## Rattus norvegicus Ppm1g, Protein phosphatase 1G

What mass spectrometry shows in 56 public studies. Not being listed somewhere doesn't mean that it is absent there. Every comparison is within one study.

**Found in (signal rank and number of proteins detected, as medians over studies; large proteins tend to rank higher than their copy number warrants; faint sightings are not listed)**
- thymus	#280 of 3800 (1 study)
- INS-1 cells	#460 of 5000 (1 study)
- INS-1E cells	#540 of 6300 (2 studies, 220 to 870)
- INS-1 832/13 cells	#500 of 3200 (1 study)
- spermatids	#650 of 4200 (1 study)
- heart primordium	#890 of 7200 (1 study)
- RCS cells	#660 of 3400 (1 study)
- cultured neuronal cells	#910 of 6300 (1 study)
- spermatocytes	#760 of 4300 (1 study)
- spleen	#700 of 2600 (1 study)
- PC12 cells	#870 of 3600 (3 studies, 350 to 1200)
- primitive heart tube	#1200 of 7100 (1 study)
- R28 cells	#990 of 4200 (1 study)
- astrocytes	#960 of 3700 (1 study)
- NR8383 cells	#1300 of 6000 (1 study)
- Sertoli cells	#1200 of 4400 (1 study)
- cortical neurons	#1100 of 3300 (2 studies, 930 to 1300)
- oligodendrocyte precursor cells	#1200 of 3400 (1 study)
- neurointermediate lobe of pituitary	#1800 of 7400 (2 studies)
- liver	#1300 of 4100 (4 studies, 670 to 4300)
- cardiomyocytes	#1300 of 4000 (3 studies, 820 to 1300)
- testis	#1200 of 3000 (4 studies, 1100 to 2100)
- lung	#1500 of 5100 (3 studies, 1300 to 2000)
- bone marrow mesenchymal stromal cells	#1900 of 7300 (1 study)
- heart ventricle	#1000 of 2100 (1 study)
- prostate	#1500 of 3900 (1 study)
- cardiac fibroblasts	#1400 of 2800 (1 study)
- submandibular gland	#1900 of 4700 (1 study)
- frontal cortex	#2300 of 5800 (2 studies, 2200 to 2300)
- atrial cardiomyocytes	#2000 of 4400 (1 study)
- lateral septum	#1900 of 3800 (1 study)
- heart left ventricle	#1800 of 3300 (1 study)
- glomerulus	#2500 of 6200 (1 study)
- right atrium	#2400 of 5700 (1 study)
- ovary	#1600 of 2400 (1 study)
- cerebellum molecular layer	#2400 of 5100 (1 study)
- left atrium	#2600 of 5600 (1 study)
- left ventricle	#2700 of 5400 (1 study)
- hippocampus	#3000 of 6800 (4 studies, 2200 to 3900)
- right ventricle	#2700 of 5300 (1 study)
- spinal cord	#2800 of 5500 (2 studies, 2300 to 3300)
- kidney	#3000 of 6200 (4 studies, 1800 to 3400)
- heart	#3100 of 6500 (2 studies, 2900 to 3400)
- kidney tubules	#3100 of 5900 (1 study)
- cerebellar white matter	#2900 of 4900 (1 study)
- medial amygdala	#2900 of 4500 (1 study)

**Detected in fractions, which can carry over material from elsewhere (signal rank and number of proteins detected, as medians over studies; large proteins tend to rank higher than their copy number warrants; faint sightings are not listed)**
- INS-1E cells, cytoplasm	#620 of 6800 (1 study)
- L6 myoblasts, membranes	#880 of 6200 (1 study)
- PC12 cells, culture medium	#550 of 1900 (1 study)

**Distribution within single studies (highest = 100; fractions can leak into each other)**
- spleen 100, testis 63, lung 34, heart 21, down to skeletal muscle 11
- testis 100, lung 44, kidney 30, skeletal muscle 26
- fractions of INS-1E cells: cytoplasm 100, whole 56, membranes 3, nucleus 3

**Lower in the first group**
- 7-day myotubes vs undifferentiated myoblasts [membrane-enriched fraction of rat L6 myoblast cell line differentiated into myotubes]: 1.4× (n=3)
- ATG5 knockout vs wild type [rat PC12 cells (total cell lysate)]: 1.5× (n=3)

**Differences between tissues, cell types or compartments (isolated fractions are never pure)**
- defect callus with scaffold vs contralateral bone, diabetic rats, 21 days [femoral bone tissue of rats]: 1.8× lower (n=4)
- membrane fraction vs total lysate [Rattus norvegicus INS-1E cells]: 20× lower (n=3)
- nucleus vs total lysate [Rattus norvegicus INS-1E cells]: 22× lower (n=3)
- testis vs liver, both fresh frozen [Rattus norvegicus]: 3.3× higher (n=4)
- testis vs kidney [Rattus norvegicus]: 3.3× higher (n=4)